**Homo sapiens Prefoldin subunit 4 (PFDN4) (entries 1 to 237 of 712)**

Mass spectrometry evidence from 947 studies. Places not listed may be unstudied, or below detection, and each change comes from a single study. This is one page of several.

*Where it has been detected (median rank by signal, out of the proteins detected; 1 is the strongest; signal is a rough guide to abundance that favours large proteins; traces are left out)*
- telencephalic organoids: #360 of 5900 (1 study)
- skin organoid epidermis: #520 of 7100 (1 study)
- Flp-In 293 cells: #570 of 7700 (1 study)
- MCF7-TR cells: #250 of 1300 (1 study)
- neurons: #540 of 5800 (1 study)
- SK-N-BE(2)-C cells: #490 of 4700 (1 study)
- double-positive cells: #630 of 5800 (1 study)
- HMy2.C1R cells: #800 of 7700 (1 study)
- A375R cells: #690 of 5600 (1 study)
- HMEC-1 cells: #560 of 3300 (1 study)
- 1321N1 cells: #1100 of 11000 (1 study)
- SK-BR-3 cells: #720 of 4500 (2 studies, 370 to 1100)
- MDA-MB-415 cells: #680 of 4000 (1 study)
- iPSC-derived midbrain progenitor cells: #890 of 6700 (1 study)
- LN-229 cells: #370 of 1100 (1 study)
- 143B cells: #760 of 4500 (1 study)
- BEAS-2B cells: #570 of 2500 (1 study)
- RCC4 cells: #910 of 6300 (1 study)
- colon cancer cells: #900 of 6100 (1 study)
- aortic smooth muscle cells: #840 of 5300 (1 study)
- lymphoma cell lines: #1100 of 9100 (1 study)
- temporal lobe: #730 of 3800 (1 study)
- H1299 cells: #1000 of 7300 (3 studies, 750 to 1700)
- BT-474 cells: #1100 of 8000 (2 studies, 860 to 1300)
- HGEK-16 gingival keratinocytes (Homo sapiens with Aggregatibacter actinomycetemcomitans): #730 of 3300 (1 study)
- QBI-293 cells: #1100 of 7000 (1 study)
- Panc-1 cells: #1000 of 5900 (7 studies, 940 to 2600)
- HGEK-16 gingival keratinocytes (Homo sapiens with Aggregatibacter aphrophilus): #780 of 3300 (1 study)
- occipital cortex: #850 of 3800 (1 study)
- kidney organoids: #820 of 3500 (1 study)
- COR-L24 cells: #1300 of 8500 (1 study)
- microglia: #1200 of 7200 (1 study)
- HCC1937 cells: #910 of 4100 (1 study)
- T-REx-293 cells: #1300 of 8900 (1 study)
- blood: #450 of 950 (1 study)
- PSN1 cells: #1400 of 8900 (1 study)
- parietal cortex: #900 of 3700 (1 study)
- neural progenitor cells: #1200 of 6500 (4 studies, 560 to 2700)
- HEK293 Flp-In cells: #1400 of 8400 (1 study)
- cholangiocytes: #1300 of 7500 (1 study)
- MDA-MB-436 cells: #610 of 1600 (1 study)
- SeAx cells: #890 of 3500 (1 study)
- NT2-D1 cells: #1100 of 4800 (1 study)
- neutrophils: #840 of 3000 (3 studies, 690 to 1900)
- iPSC-derived dopaminergic neurons: #1400 of 8800 (1 study)
- brain organoids (Homo sapiens with Oropouche virus): #1100 of 5200 (1 study)
- BLM cells: #1400 of 7700 (1 study)
- HGEK-16 gingival keratinocytes (Homo sapiens with Aggregatibacter aphrophilus with Aggregatibacter actinomycetemcomitans): #900 of 3300 (1 study)
- dental pulp stem cells: #1000 of 4400 (1 study)
- cultured breast cell line: #1300 of 6900 (1 study)
- OPM-2 cells: #1400 of 8100 (1 study)
- MD55A3 cells: #1400 of 7700 (1 study)
- leukemic stem/progenitor cells: #1500 of 7800 (1 study)
- HGEK-16 gingival keratinocytes: #910 of 3100 (1 study)
- lung endothelial cells: #1500 of 8500 (1 study)
- mobilized peripheral blood CD34+ cells: #1500 of 8300 (1 study)
- RPMI-8226 cells: #1300 of 6200 (2 studies, 1000 to 1600)
- HSC-6 cells: #950 of 3200 (1 study)
- HUVEC-CS cells: #1300 of 5900 (1 study)
- dorsolateral prefrontal cortex: #910 of 2800 (1 study)
- A375 cells: #1300 of 5600 (14 studies, middle half 930 to 2000)
- AMO-1 cells: #1100 of 3900 (2 studies, 910 to 1200)
- HEK293A cells: #1100 of 4400 (1 study)
- iPSC-derived cardiomyocyte differentiation culture: #1200 of 4400 (1 study)
- differentiated neural progenitor cells: #1400 of 5900 (1 study)
- BeWo b30 cells: #1100 of 4000 (1 study)
- MM.1S cells: #1300 of 5400 (7 studies, 870 to 2900)
- myotubes: #1200 of 4800 (1 study)
- kidney endothelial cells: #1600 of 8500 (1 study)
- MCF-7 cells: #1200 of 4700 (27 studies, middle half 840 to 1900)
- BT40 cells: #1200 of 4600 (1 study)
- brain endothelial cells: #1600 of 8500 (1 study)
- HL-60 cells: #1300 of 5400 (5 studies, 1100 to 3300)
- HCT-15 cells: #1400 of 5900 (2 studies, 470 to 2300)
- OCI-AML3 cells: #1200 of 4100 (3 studies, 650 to 3000)
- Jurkat cells: #1500 of 6200 (17 studies, middle half 850 to 2000)
- liver endothelial cells: #1700 of 8400 (1 study)
- Kasumi-1 cells: #1300 of 4500 (3 studies, 1200 to 2500)
- trophectoderm stem cells: #1000 of 3000 (1 study)
- Ramos cells: #1300 of 4500 (5 studies, 1100 to 2400)
- Expi293F cells: #1100 of 3400 (1 study)
- Huh-7 Lunet cells: #980 of 2700 (1 study)
- cardiac endothelial cells: #1700 of 8400 (1 study)
- pluripotent stem cells: #1400 of 5600 (1 study)
- SK-N-SH cells (Homo sapiens with Severe acute respiratory syndrome coronavirus 2): #1300 of 4600 (1 study)
- T47D cells: #1300 of 4800 (4 studies, 640 to 3300)
- monocyte-derived mature dendritic cells: #1200 of 3900 (1 study)
- OCI cells: #1000 of 2900 (1 study)
- B-ALL cells: #810 of 1800 (1 study)
- lentoid bodies: #1800 of 8700 (1 study)
- T cells: #1000 of 3000 (3 studies, 830 to 1300)
- soleus muscle: #1500 of 5800 (1 study)
- SK-MEL-147 cells: #1700 of 8000 (1 study)
- SQ20B cells: #1100 of 3200 (1 study)
- SNU-C5 cells (Homo sapiens with Escherichia coli): #1900 of 9100 (1 study)
- BT-20 cells: #1500 of 6000 (2 studies, 360 to 2700)
- H441 cells: #1700 of 7600 (3 studies, 1300 to 2500)
- LPS141 cells: #1600 of 6600 (1 study)
- OMM2.5 cells: #1100 of 3400 (1 study)
- Huh7 xenograft tumor (Homo sapiens with Mus musculus): #1300 of 4400 (1 study)
- prefrontal cortex: #1400 of 5100 (2 studies, 1000 to 1800)
- lymph node perfusate: #760 of 1500 (1 study)
- cortical neurons: #920 of 2200 (1 study)
- urothelial tumor cells: #1200 of 3700 (1 study)
- iPSC-derived cardiomyocytes: #1600 of 6200 (5 studies, 980 to 2100)
- SNU-C5 cells: #1800 of 8000 (1 study)
- HT-29 cells: #1700 of 7500 (5 studies, 1200 to 3600)
- MEG-01 cells: #1700 of 7300 (2 studies, 1400 to 2000)
- cardiac organoids: #1500 of 5200 (2 studies, 1200 to 1800)
- DU145 cells: #1600 of 6200 (2 studies, 1100 to 2100)
- MOLT-4 cells: #1500 of 5600 (2 studies, 1500 to 1600)
- A549 cells (Homo sapiens with Simian adenovirus Y25 with Severe acute respiratory syndrome coronavirus 2): #1600 of 6400 (1 study)
- anus: #1000 of 2600 (1 study)
- bone marrow mesenchymal stem cells: #1300 of 4000 (1 study)
- NCI-H1975 cells: #1800 of 7900 (1 study)
- EA.hy926 cells: #1800 of 7900 (2 studies, 1200 to 2500)
- PANC-1 and stellate cell co-culture: #980 of 2200 (1 study)
- SUM159PT cells: #1500 of 5400 (4 studies, 740 to 2900)
- endothelial colony forming cells: #1900 of 8300 (1 study)
- U251 cells: #1500 of 5400 (3 studies, 1300 to 2100)
- H460 cells: #1400 of 4800 (2 studies, 1000 to 1900)
- myoblasts: #1200 of 3400 (1 study)
- Huh7 cells: #1800 of 7400 (9 studies, middle half 1100 to 3700)
- EGI-1 cells: #1600 of 5800 (1 study)
- teratoma: #1200 of 3400 (1 study)
- cultured cancer cells: #1900 of 8300 (1 study)
- mature monocyte-derived dendritic cells (Homo sapiens with human herpesvirus 2): #1300 of 3800 (1 study)
- HK-2 cells (Homo sapiens with Severe acute respiratory syndrome coronavirus 2): #1400 of 4300 (1 study)
- SH-SY5Y cells: #1800 of 7300 (12 studies, middle half 1400 to 2500)
- blood outgrowth endothelial cells: #1900 of 8300 (1 study)
- HAP1 cells: #1800 of 7000 (10 studies, middle half 1500 to 2500)
- HepG2 cells: #1600 of 6000 (18 studies, middle half 1400 to 2800)
- cerebellum: #1200 of 3400 (2 studies, 950 to 1500)
- iPSC-derived midbrain dopaminergic neurons: #1800 of 6800 (2 studies, 1700 to 1800)
- endometrium: #1300 of 4000 (1 study)
- A1847 cells: #1400 of 4400 (1 study)
- CD4+ T cells: #1900 of 7700 (3 studies, 1100 to 5100)
- myoblasts (Homo sapiens with Zika virus): #1200 of 3300 (1 study)
- LUHMES cells: #1500 of 4700 (2 studies, 990 to 2000)
- TT cells: #1900 of 8100 (1 study)
- SK-MEL-28 cells: #2300 of 11000 (1 study)
- K029A cells: #1700 of 6300 (1 study)
- SK-HEP-1 cells: #1300 of 3600 (1 study)
- SUP-T1 cells: #1100 of 2700 (2 studies, 650 to 1600)
- H1688 cells: #1000 of 2200 (1 study)
- monocyte-derived mature dendritic cells (Homo sapiens with Human alphaherpesvirus 2): #1400 of 3900 (1 study)
- coronary artery endothelial cells: #1500 of 4800 (2 studies, 990 to 2000)
- SW620 cells: #1600 of 5000 (4 studies, 1400 to 3600)
- adrenal medulla: #1100 of 2400 (1 study)
- U-87 MG cells: #2000 of 7900 (2 studies, 1800 to 2100)
- A2780 cells: #1900 of 7300 (3 studies, 1000 to 2200)
- substantia nigra: #1600 of 5000 (2 studies, 1300 to 1800)
- dermal fibroblasts: #1600 of 5400 (6 studies, 660 to 2800)
- neural stem cells: #2000 of 8400 (2 studies, 1600 to 2500)
- MNT-1 cells: #1700 of 5800 (2 studies, 1300 to 2100)
- WM239A cells: #1900 of 7200 (1 study)
- KMS-34 cells: #1500 of 4700 (1 study)
- NB1 cells: #2100 of 8300 (2 studies, 1300 to 2800)
- LP-1 cells: #2000 of 8100 (1 study)
- mammary xenograft tumor (Homo sapiens with Mus musculus): #2000 of 8100 (1 study)
- SW1990 cells: #1900 of 7000 (1 study)
- SW480 cells: #1800 of 6500 (5 studies, 1300 to 2600)
- HEK293 cells: #1800 of 6100 (41 studies, middle half 1500 to 2300)
- SCC61 cells: #1300 of 3300 (1 study)
- NCI-H1650 cells: #1300 of 3300 (1 study)
- JSQ-3 cells: #1300 of 3300 (1 study)
- AC16 cells: #1900 of 6500 (2 studies, 1700 to 2000)
- luminal progenitor cells: #1800 of 5800 (1 study)
- left ventricle: #1700 of 5600 (4 studies, 970 to 3300)
- THP-1 cells: #1600 of 4400 (13 studies, middle half 1400 to 2300)
- THP-1 macrophages: #1600 of 4900 (9 studies, middle half 1300 to 2000)
- DKFZ-BT40 cells: #1800 of 5600 (1 study)
- CD8+ T cells: #1300 of 2900 (1 study)
- NBL-S cells: #1500 of 3900 (1 study)
- CFPAC-1 cells: #1100 of 2100 (1 study)
- HEK293T cells: #1800 of 5500 (31 studies, middle half 1200 to 2600)
- cerebral organoids: #1700 of 5400 (9 studies, middle half 1400 to 2000)
- SF188 cells: #1300 of 2800 (1 study)
- neuroblastoma cells: #1500 of 3800 (1 study)
- bone marrow reticulocytes: #1000 of 1700 (1 study)
- outer annulus fibrosus: #930 of 1500 (1 study)
- Hs 766T cells: #1200 of 2400 (2 studies, 1000 to 1300)
- HUVEC: #2100 of 7500 (4 studies, 630 to 2600)
- tumor pericytes: #1800 of 5600 (1 study)
- SCC-25 cells: #1400 of 3300 (1 study)
- aortic endothelial cells: #1900 of 6100 (2 studies, 1500 to 2300)
- PC-3 cells: #2000 of 6600 (8 studies, middle half 1800 to 2900)
- MelJuSo cells: #1700 of 5000 (2 studies, 1600 to 1800)
- EBC-1 cells: #1700 of 5000 (2 studies, 1100 to 2400)
- DKFZ-BT66 cells: #1900 of 5700 (1 study)
- Caki-1 cells: #1300 of 2800 (2 studies, 870 to 1700)
- H1792 cells: #1300 of 2900 (1 study)
- GSC456 glioblastoma stem cells: #2100 of 7000 (1 study)
- intestinal epithelial cell monolayers: #1800 of 5500 (1 study)
- gingival fibroblasts (Homo sapiens with Human alphaherpesvirus 1): #1800 of 5200 (1 study)
- iPSC-derived neurons: #2100 of 6900 (5 studies, 830 to 3400)
- liver sinusoidal endothelial cells: #2100 of 6800 (1 study)
- monocyte-derived mature dendritic cells (Homo sapiens with Human alphaherpesvirus 1): #1600 of 3900 (1 study)
- lung adenocarcinoma cells: #2100 of 7100 (2 studies, 1700 to 2600)
- NALM-6 cells: #2300 of 8100 (1 study)
- NLF cells: #1500 of 3600 (1 study)
- SK-N-BE(2) cells: #2100 of 6600 (2 studies, 1500 to 2600)
- AC16 cells (Homo sapiens with Severe acute respiratory syndrome coronavirus 2): #1700 of 4400 (1 study)
- DAOY cells: #2000 of 5900 (2 studies, 830 to 3100)
- H1975 cells: #1400 of 3000 (1 study)
- hTERT RPE-1 cells: #2300 of 7800 (2 studies, 1100 to 3400)
- adrenal gland: #1900 of 5600 (2 studies, 1700 to 2200)
- K562 cells: #2000 of 6100 (17 studies, middle half 1600 to 2500)
- U2OS cells: #2100 of 6400 (15 studies, middle half 1800 to 2500)
- 451Lu cells: #1600 of 4000 (1 study)
- C3A cells: #1500 of 3400 (1 study)
- brain microvascular endothelial cells: #1800 of 4900 (5 studies, 1100 to 2600)
- intrahepatic cholangiocarcinoma cell lines: #1300 of 2700 (1 study)
- tumor interstitial fluid: #1200 of 2200 (1 study)
- MCF7 and T47D cells: #2200 of 7400 (1 study)
- triple-negative breast cancer cells: #1200 of 2300 (1 study)
- NCI-H23 cells: #1900 of 5400 (2 studies, 870 to 3000)
- ECRF24 cells: #1500 of 3300 (1 study)
- low-grade serous ovarian carcinoma cell lines: #1900 of 5500 (1 study)
- articular chondrocytes: #2200 of 7200 (1 study)
- C1R cells: #1200 of 2200 (1 study)
- OCI-AML2 cells: #1900 of 5200 (2 studies, 1300 to 2500)
- colorectal tumor: #2400 of 8000 (2 studies, 1400 to 3300)
- melanoma cells: #2300 of 7400 (1 study)
- LN-18 cells: #1200 of 2300 (1 study)
- alveolar type 2 epithelial cells: #1300 of 2600 (1 study)
- SW480 and SW620 cells: #1600 of 3700 (1 study)
- SK-MEL-2 cells: #2100 of 6600 (1 study)
- OV81.2 cells: #2200 of 7200 (1 study)
- amniotic fluid cells: #1400 of 2700 (1 study)
- semen: #1100 of 1800 (1 study)
- myocardium: #1400 of 2800 (1 study)
- RPE1 cells: #1800 of 4600 (3 studies, 1800 to 3900)
- umbilical vein endothelial cells: #2000 of 5400 (5 studies, 1000 to 3200)
- HCT116 cells: #1900 of 5300 (33 studies, middle half 1200 to 2400)
- WPMY-1 cells: #1500 of 3100 (1 study)
- ChiPS4 cells: #1700 of 3900 (1 study)